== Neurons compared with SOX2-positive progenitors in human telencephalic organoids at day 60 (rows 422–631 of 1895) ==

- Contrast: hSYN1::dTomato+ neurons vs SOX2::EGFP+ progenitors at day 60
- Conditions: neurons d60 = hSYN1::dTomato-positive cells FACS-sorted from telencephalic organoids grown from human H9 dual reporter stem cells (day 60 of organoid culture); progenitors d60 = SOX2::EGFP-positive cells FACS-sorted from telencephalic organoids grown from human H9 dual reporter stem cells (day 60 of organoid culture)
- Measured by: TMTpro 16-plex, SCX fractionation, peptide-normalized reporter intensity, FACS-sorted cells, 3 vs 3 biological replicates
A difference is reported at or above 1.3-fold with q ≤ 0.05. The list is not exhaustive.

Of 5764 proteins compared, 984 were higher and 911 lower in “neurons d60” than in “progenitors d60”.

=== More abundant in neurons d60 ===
gene_name,accession,protein,fold_change
ATL2,Q8NHH9,Atlastin-2,1.9-fold
KIF3A,Q9Y496,Kinesin-like protein KIF3A,1.9-fold
PRUNE1,Q86TP1,Exopolyphosphatase PRUNE1,1.9-fold
CEP170,Q5SW79,Centrosomal protein of 170 kDa,1.9-fold
REM2,Q8IYK8,GTP-binding protein REM 2,1.9-fold
REEP2,Q9BRK0,Receptor expression-enhancing protein 2,1.9-fold
GDI1,P31150,Rab GDP dissociation inhibitor alpha,1.9-fold
AGAP3,Q96P47,"Arf-GAP with GTPase, ANK repeat and PH domain-containing protein 3",1.9-fold
SESTD1,Q86VW0,SEC14 domain and spectrin repeat-containing protein 1,1.9-fold
PLA2G15,Q8NCC3,Lysosomal phospholipase A and acyltransferase,1.9-fold
YWHAH,Q04917,14-3-3 protein eta,1.9-fold
PPP3CA,Q08209,Protein phosphatase 3 catalytic subunit alpha,1.9-fold
PDE2A,O00408,"cGMP-dependent 3',5'-cyclic phosphodiesterase",1.9-fold
TCF20,Q9UGU0,Transcription factor 20,1.9-fold
AMPH,P49418,Amphiphysin,1.9-fold
TAB3,Q8N5C8,TGF-beta-activated kinase 1 and MAP3K7-binding protein 3,1.9-fold
ATP6V0A1,Q93050,V-type proton ATPase 116 kDa subunit a 1,1.9-fold
SRGAP1,Q7Z6B7,SLIT-ROBO Rho GTPase-activating protein 1,1.9-fold
CDK5,Q00535,Cyclin-dependent kinase 5,1.8-fold
ARL8A,Q96BM9,ADP-ribosylation factor-like protein 8A,1.8-fold
TSC22D3,Q99576,TSC22 domain family protein 3,1.8-fold
SLC25A12,O75746,"Electrogenic aspartate/glutamate antiporter SLC25A12, mitochondrial",1.8-fold
NDRG4,Q9ULP0,Protein NDRG4,1.8-fold
STMN1,P16949,Stathmin,1.8-fold
VAMP4,O75379,Vesicle-associated membrane protein 4,1.8-fold
PTGES,O14684,Prostaglandin E synthase,1.8-fold
DIRAS1,O95057,GTP-binding protein Di-Ras1,1.8-fold
NEUROD2,Q15784,Neurogenic differentiation factor 2,1.8-fold
KIFAP3,Q92845,Kinesin-associated protein 3,1.8-fold
DMXL2,Q8TDJ6,DmX-like protein 2,1.8-fold
ANO8,Q9HCE9,Anoctamin-8,1.8-fold
NFIB,O00712,Nuclear factor 1 B-type,1.8-fold
KIF3B,O15066,Kinesin-like protein KIF3B,1.8-fold
PTPN1,P18031,Tyrosine-protein phosphatase non-receptor type 1,1.8-fold
BZW2,Q9Y6E2,eIF5-mimic protein 1,1.8-fold
GNAI1,P63096,Guanine nucleotide-binding protein G(i) subunit alpha-1,1.8-fold
CSRP2,Q16527,Cysteine and glycine-rich protein 2,1.8-fold
PNPLA8,Q9NP80,Calcium-independent phospholipase A2-gamma,1.8-fold
RTN4,Q9NQC3,Reticulon-4,1.8-fold
STX12,Q86Y82,Syntaxin-12,1.8-fold
ARHGAP39,Q9C0H5,Rho GTPase-activating protein 39,1.8-fold
COA5,Q86WW8,Cytochrome c oxidase assembly factor 5,1.8-fold
ENO2,P09104,Gamma-enolase,1.8-fold
THNSL1,Q8IYQ7,Threonine synthase-like 1,1.8-fold
RNFT2,Q96EX2,E3 ubiquitin-protein ligase RNFT2,1.8-fold
IDH3G,P51553,"Isocitrate dehydrogenase [NAD] subunit gamma, mitochondrial",1.8-fold
MYT1L,Q9UL68,Myelin transcription factor 1-like protein,1.8-fold
TDG,Q13569,G/T mismatch-specific thymine DNA glycosylase,1.8-fold
SSBP2,P81877,Single-stranded DNA-binding protein 2,1.8-fold
DGKE,P52429,Diacylglycerol kinase epsilon,1.8-fold
VPS26B,Q4G0F5,Vacuolar protein sorting-associated protein 26B,1.8-fold
EPHA7,Q15375,Ephrin type-A receptor 7,1.8-fold
SATB2,Q9UPW6,DNA-binding protein SATB2,1.8-fold
PTBP3,O95758,Polypyrimidine tract-binding protein 3,1.8-fold
ABCB8,Q9NUT2,Mitochondrial potassium channel ATP-binding subunit,1.8-fold
CORO7,P57737,Coronin-7,1.8-fold
DOCK4,Q8N1I0,Dedicator of cytokinesis protein 4,1.8-fold
HDGFL3,Q9Y3E1,Hepatoma-derived growth factor-related protein 3,1.8-fold
NACAD,O15069,NAC-alpha domain-containing protein 1,1.8-fold
FAM117B,Q6P1L5,Protein FAM117B,1.8-fold
FAAH,O00519,Fatty-acid amide hydrolase 1,1.8-fold
BACH2,Q9BYV9,Transcription regulator protein BACH2,1.8-fold
CYLD,Q9NQC7,Ubiquitin carboxyl-terminal hydrolase CYLD,1.8-fold
TEX2,Q8IWB9,Testis-expressed protein 2,1.8-fold
NUDT3,O95989,Diphosphoinositol polyphosphate phosphohydrolase 1,1.8-fold
PRNP,P04156,Major prion protein,1.8-fold
TAGLN3,Q9UI15,Transgelin-3,1.8-fold
FAM3C,Q92520,Protein FAM3C,1.8-fold
MACROD2,A1Z1Q3,ADP-ribose glycohydrolase MACROD2,1.8-fold
DLG3,Q92796,Disks large homolog 3,1.8-fold
FAM241B,Q96D05,Protein FAM241B,1.8-fold
AKAP9,Q99996,A-kinase anchor protein 9,1.8-fold
CAMKK2,Q96RR4,Calcium/calmodulin-dependent protein kinase kinase 2,1.8-fold
PRMT2,P55345,Protein arginine N-methyltransferase 2,1.8-fold
ATP6V1E1,P36543,V-type proton ATPase subunit E 1,1.8-fold
TUB,P50607,Tubby protein homolog,1.7-fold
ATP2C1,P98194,Calcium-transporting ATPase type 2C member 1,1.7-fold
SIRT2,Q8IXJ6,NAD-dependent protein deacetylase sirtuin-2,1.7-fold
ATP6V0D1,P61421,V-type proton ATPase subunit d 1,1.7-fold
COX16,Q9P0S2,"Cytochrome c oxidase assembly protein COX16 homolog, mitochondrial",1.7-fold
ACOT7,O00154,Cytosolic acyl coenzyme A thioester hydrolase,1.7-fold
NOL4,O94818,Nucleolar protein 4,1.7-fold
NCS1,P62166,Neuronal calcium sensor 1,1.7-fold
TOMM70,O94826,Mitochondrial import receptor subunit TOM70,1.7-fold
CLCN6,P51797,H(+)/Cl(-) exchange transporter 6,1.7-fold
PFKFB2,O60825,"6-phosphofructo-2-kinase/fructose-2,6-bisphosphatase 2",1.7-fold
CAP2,P40123,Adenylyl cyclase-associated protein 2,1.7-fold
TUBB3,Q13509,Tubulin beta-3 chain,1.7-fold
ITPK1,Q13572,Inositol-tetrakisphosphate 1-kinase,1.7-fold
LGALSL,Q3ZCW2,Galectin-related protein,1.7-fold
NNT,Q13423,"NAD(P) transhydrogenase, mitochondrial",1.7-fold
PAK5,Q9P286,Serine/threonine-protein kinase PAK 5,1.7-fold
EML1,O00423,Echinoderm microtubule-associated protein-like 1,1.7-fold
RAB2A,P61019,Ras-related protein Rab-2A,1.7-fold
SLC25A11,Q02978,Mitochondrial 2-oxoglutarate/malate carrier protein,1.7-fold
CAMSAP2,Q08AD1,Calmodulin-regulated spectrin-associated protein 2,1.7-fold
SCAMP1,O15126,Secretory carrier-associated membrane protein 1,1.7-fold
ATAT1,Q5SQI0,Alpha-tubulin N-acetyltransferase 1,1.7-fold
CMAS,Q8NFW8,N-acylneuraminate cytidylyltransferase,1.7-fold
TPPP,O94811,Tubulin polymerization-promoting protein,1.7-fold
SCAPER,Q9BY12,S phase cyclin A-associated protein in the endoplasmic reticulum,1.7-fold
PCLO,Q9Y6V0,Protein piccolo,1.7-fold
AUH,Q13825,"Methylglutaconyl-CoA hydratase, mitochondrial",1.7-fold
GDPD1,Q8N9F7,Lysophospholipase D GDPD1,1.7-fold
ATP6V1A,P38606,V-type proton ATPase catalytic subunit A,1.7-fold

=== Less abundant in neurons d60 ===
gene,protein_id,protein,fold_change
MAT2A,P31153,S-adenosylmethionine synthase isoform type-2,2.1-fold
HAUS6,Q7Z4H7,HAUS augmin-like complex subunit 6,2.1-fold
ARHGEF40,Q8TER5,Rho guanine nucleotide exchange factor 40,2-fold
FKBP9,O95302,Peptidyl-prolyl cis-trans isomerase FKBP9,2-fold
TRIP6,Q15654,Thyroid receptor-interacting protein 6,2-fold
HAUS1,Q96CS2,HAUS augmin-like complex subunit 1,2-fold
PTBP1,P26599,Polypyrimidine tract-binding protein 1,2-fold
GSTM1,P09488,Glutathione S-transferase Mu 1,2-fold
PRAG1,Q86YV5,Inactive tyrosine-protein kinase PRAG1,2-fold
DSN1,Q9H410,Kinetochore-associated protein DSN1 homolog,2-fold
YAP1,P46937,Transcriptional coactivator YAP1,2-fold
GINS1,Q14691,DNA replication complex GINS protein PSF1,2-fold
HAUS8,Q9BT25,HAUS augmin-like complex subunit 8,2-fold
RFC3,P40938,Replication factor C subunit 3,2-fold
PKN2,Q16513,Serine/threonine-protein kinase N2,2-fold
BBS1,Q8NFJ9,BBSome complex member BBS1,2-fold
MAPKAPK3,Q16644,MAP kinase-activated protein kinase 3,2-fold
ANXA11,P50995,Annexin A11,2-fold
SH3BGRL,O75368,Adapter SH3BGRL,2-fold
CHTF18,Q8WVB6,Chromosome transmission fidelity protein 18 homolog,2-fold
PHIP,Q8WWQ0,PH-interacting protein,2-fold
DVL2,O14641,Segment polarity protein dishevelled homolog DVL-2,2-fold
SH3RF1,Q7Z6J0,E3 ubiquitin-protein ligase SH3RF1,2-fold
IMPACT,Q9P2X3,Protein IMPACT,2-fold
HAUS5,O94927,HAUS augmin-like complex subunit 5,2-fold
AHNAK,Q09666,Neuroblast differentiation-associated protein AHNAK,2-fold
VCL,P18206,Vinculin,2-fold
ZCCHC9,Q8N567,Zinc finger CCHC domain-containing protein 9,2-fold
SERF2,P84101,Small EDRK-rich factor 2,2-fold
MAT2B,Q9NZL9,Methionine adenosyltransferase 2 subunit beta,2-fold
HOPX,Q9BPY8,Homeodomain-only protein,2-fold
SPDL1,Q96EA4,Protein Spindly,2-fold
CARMIL1,Q5VZK9,F-actin-uncapping protein LRRC16A,2-fold
ZNF521,Q96K83,Zinc finger protein 521,2-fold
STON1,Q9Y6Q2,Stonin-1,2-fold
ZC3HAV1,Q7Z2W4,Zinc finger CCCH-type antiviral protein 1,2-fold
CASP6,P55212,Caspase-6,2-fold
BBX,Q8WY36,HMG box transcription factor BBX,2-fold
STAT1,P42224,Signal transducer and activator of transcription 1-alpha/beta,2-fold
PALLD,Q8WX93,Palladin,2-fold
ATP1A2,P50993,Sodium/potassium-transporting ATPase subunit alpha-2,2-fold
MTARC1,Q5VT66,Mitochondrial amidoxime-reducing component 1,1.9-fold
NAP1L1,P55209,Nucleosome assembly protein 1-like 1,1.9-fold
KCTD1,Q719H9,BTB/POZ domain-containing protein KCTD1,1.9-fold
BDH2,Q9BUT1,Dehydrogenase/reductase SDR family member 6,1.9-fold
CYP20A1,Q6UW02,Cytochrome P450 20A1,1.9-fold
ERAP1,Q9NZ08,Endoplasmic reticulum aminopeptidase 1,1.9-fold
MTM1,Q13496,Myotubularin,1.9-fold
PMF1,Q6P1K2,Polyamine-modulated factor 1,1.9-fold
RFC1,P35251,Replication factor C subunit 1,1.9-fold
FGF2,P09038,Fibroblast growth factor 2,1.9-fold
BEND3,Q5T5X7,BEN domain-containing protein 3,1.9-fold
EPS15,P42566,Epidermal growth factor receptor substrate 15,1.9-fold
ZNF219,Q9P2Y4,Zinc finger protein 219,1.9-fold
SUCLG2,Q96I99,"Succinate--CoA ligase [GDP-forming] subunit beta, mitochondrial",1.9-fold
NPAS3,Q8IXF0,Neuronal PAS domain-containing protein 3,1.9-fold
TUBB6,Q9BUF5,Tubulin beta-6 chain,1.9-fold
TST,Q16762,Thiosulfate sulfurtransferase,1.9-fold
SVIL,O95425,Supervillin,1.9-fold
RIF1,Q5UIP0,Telomere-associated protein RIF1,1.9-fold
ERI1,Q8IV48,3'-5' exoribonuclease 1,1.9-fold
PTN,P21246,Pleiotrophin,1.9-fold
KRT8,P05787,"Keratin, type II cytoskeletal 8",1.9-fold
PDCD4,Q53EL6,Programmed cell death protein 4,1.9-fold
LIMD1,Q9UGP4,LIM domain-containing protein 1,1.9-fold
TRIM5,Q9C035,Tripartite motif-containing protein 5,1.9-fold
RPA1,P27694,Replication protein A 70 kDa DNA-binding subunit,1.9-fold
LAMB2,P55268,Laminin subunit beta-2,1.9-fold
PKP4,Q99569,Plakophilin-4,1.9-fold
ARX,Q96QS3,Homeobox protein ARX,1.9-fold
ACSS1,Q9NUB1,"Acetyl-coenzyme A synthetase 2-like, mitochondrial",1.9-fold
PSMG1,O95456,Proteasome assembly chaperone 1,1.9-fold
TRIP13,Q15645,Pachytene checkpoint protein 2 homolog,1.9-fold
GAB1,Q13480,GRB2-associated-binding protein 1,1.9-fold
RBBP7,Q16576,Histone-binding protein RBBP7,1.9-fold
RAB13,P51153,Ras-related protein Rab-13,1.9-fold
SPR,P35270,Sepiapterin reductase,1.9-fold
PARVA,Q9NVD7,Alpha-parvin,1.9-fold
DHRS7B,Q6IAN0,Dehydrogenase/reductase SDR family member 7B,1.9-fold
SEPTIN2,Q15019,Septin-2,1.9-fold
MSN,P26038,Moesin,1.9-fold
NHERF1,O14745,Na(+)/H(+) exchange regulatory cofactor NHE-RF1,1.9-fold
PLPP3,O14495,Phospholipid phosphatase 3,1.9-fold
HSPA4L,O95757,Heat shock 70 kDa protein 4L,1.9-fold
CKAP2,Q8WWK9,Cytoskeleton-associated protein 2,1.9-fold
RNASEH2B,Q5TBB1,Ribonuclease H2 subunit B,1.9-fold
APPL2,Q8NEU8,DCC-interacting protein 13-beta,1.9-fold
SPC24,Q8NBT2,Kinetochore protein Spc24,1.8-fold
GATM,P50440,"Glycine amidinotransferase, mitochondrial",1.8-fold
PTGR3,Q8N4Q0,Prostaglandin reductase 3,1.8-fold
DDAH1,O94760,"N(G),N(G)-dimethylarginine dimethylaminohydrolase 1",1.8-fold
TRIM56,Q9BRZ2,E3 ubiquitin-protein ligase TRIM56,1.8-fold
ACTN1,P12814,Alpha-actinin-1,1.8-fold
LLGL1,Q15334,Lethal(2) giant larvae protein homolog 1,1.8-fold
CDKN2C,P42773,Cyclin-dependent kinase 4 inhibitor C,1.8-fold
SHMT1,P34896,"Serine hydroxymethyltransferase, cytosolic",1.8-fold
PUS7,Q96PZ0,Pseudouridylate synthase 7 homolog,1.8-fold
SCD,O00767,Stearoyl-CoA desaturase,1.8-fold
YBX3,P16989,Y-box-binding protein 3,1.8-fold
HMG20B,Q9P0W2,SWI/SNF-related matrix-associated actin-dependent regulator of chromatin subfamily E member 1-related,1.8-fold
DDX50,Q9BQ39,ATP-dependent RNA helicase DDX50,1.8-fold
GALM,Q96C23,Galactose mutarotase,1.8-fold
MAGED2,Q9UNF1,Melanoma-associated antigen D2,1.8-fold
RDX,P35241,Radixin,1.8-fold
FUBP3,Q96I24,Far upstream element-binding protein 3,1.8-fold